## Macaca fascicularis Histidine triad nucleotide binding protein 1 (HINT1)

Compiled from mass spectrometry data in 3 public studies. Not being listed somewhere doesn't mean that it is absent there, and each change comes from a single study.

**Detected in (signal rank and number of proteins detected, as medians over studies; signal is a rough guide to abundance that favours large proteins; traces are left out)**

- cerebral cortex	rank 320 of 5300 (1 study)
- spinal cord	rank 480 of 5200 (1 study)
- liver	rank 470 of 4300 (1 study)

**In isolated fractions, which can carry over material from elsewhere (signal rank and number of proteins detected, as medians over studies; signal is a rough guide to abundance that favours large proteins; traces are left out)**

- cerebral cortex, synaptosomes	rank 940 of 7900 (1 study)